**Effect of prenatal rapamycin on kidney metabolites in newborn mice lacking Tsc1 in nephron progenitors**

Mice with Tsc1 deleted in Six2-positive nephron progenitors have overactive mTORC1 in their kidneys and develop proximal tubule-derived cysts before birth. Rapamycin, a specific mTORC1 inhibitor, was injected into pregnant mothers at embryonic days 12.5, 14.5 and 16.5. Whole kidneys of knockout pups from treated and vehicle-injected mothers were compared on the day of birth.

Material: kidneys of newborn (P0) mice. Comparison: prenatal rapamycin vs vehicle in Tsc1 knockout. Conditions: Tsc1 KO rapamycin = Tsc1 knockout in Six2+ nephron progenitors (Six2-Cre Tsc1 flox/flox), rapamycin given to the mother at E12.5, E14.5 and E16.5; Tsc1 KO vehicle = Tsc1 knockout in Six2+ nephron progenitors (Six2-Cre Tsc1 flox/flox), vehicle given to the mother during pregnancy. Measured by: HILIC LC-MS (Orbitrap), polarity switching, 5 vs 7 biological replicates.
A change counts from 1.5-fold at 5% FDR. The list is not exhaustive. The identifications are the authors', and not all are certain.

Of 275 compounds tested, 30 were higher and 17 lower in “Tsc1 KO rapamycin” than in “Tsc1 KO vehicle”.

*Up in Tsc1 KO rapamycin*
Molecule	Fold	Same direction in
Xanthosine monophosphate	5.5x	5/5
Guanidinosuccinic acid or N-Amidinoaspartic acid	5.1x	5/5
Glutarylcarnitine	4.1x	5/5
Kynurenic acid	3.5x	5/5
Phosphocreatine	3.4x	5/5
Galacturonic acid	3.3x	5/5
N-Acetylglutamine	3.3x	5/5
N-Acetylleucine	2.4x	5/5
Lignoceric acid	2.3x	4/5
N-Acetylputrescine	2.2x	5/5
N-alpha-Acetyllysine	2.2x	5/5
4-Hydroxyphenylpyruvic acid	2.2x	5/5
N-Acetylneuraminic acid	2.2x	5/5
2-Aminoadipic acid	2.1x	5/5
Ophthalmic acid	1.9x	5/5
Urocanic acid	1.9x	5/5
5-Hydroxylysine	1.8x	5/5
Phosphoenolpyruvic acid	1.8x	5/5
2-Phosphoglyceric acid	1.8x	5/5
O-Succinylhomoserine	1.8x	5/5
Phenylpyruvic acid	1.8x	5/5
Xanthosine	1.7x	5/5
Sphinganine	1.6x	5/5
N-Acetylasparagine	1.6x	5/5
Homocysteine	1.6x	5/5
Citrulline	1.6x	5/5
O-Phosphoserine or Phosphoserine	1.6x	5/5
Guanidoacetic acid	1.5x	5/5
N-Acetylglucosamine	1.5x	5/5
Deoxycytidine	1.5x	5/5

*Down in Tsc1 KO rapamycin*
Metabolite	Fold	Same direction in
TMP	3.7x	5/5
dAMP	3.5x	5/5
Glyceraldehyde 3-phosphate	2.8x	4/5
Deoxyguanosine or Adenosine	2.6x	5/5
dCMP	2.5x	5/5
Guanosine	2.2x	5/5
IMP	2.2x	5/5
Inosine	2x	5/5
Glutathione disulfide	1.9x	5/5
UMP	1.9x	5/5
5-Aminolevulinic acid	1.8x	5/5
CMP	1.8x	5/5
Ribose 5-phosphate	1.8x	5/5
Phosphorylcholine	1.6x	5/5
Glucosamine 6-phosphate	1.5x	5/5
Uracil	1.5x	5/5
Indoxyl sulfate	1.5x	5/5

Xanthosine monophosphate, guanidinosuccinic or amidinoaspartic acid, several N-acetylated amino acids and citrulline are higher after rapamycin. Deoxy- and ribonucleotides such as TMP, dAMP, dCMP, UMP and IMP are lower. Many of these shifts run opposite to the differences between untreated knockout and wild-type kidneys, consistent with mTORC1 inhibition pulling knockout kidneys back toward a normal profile.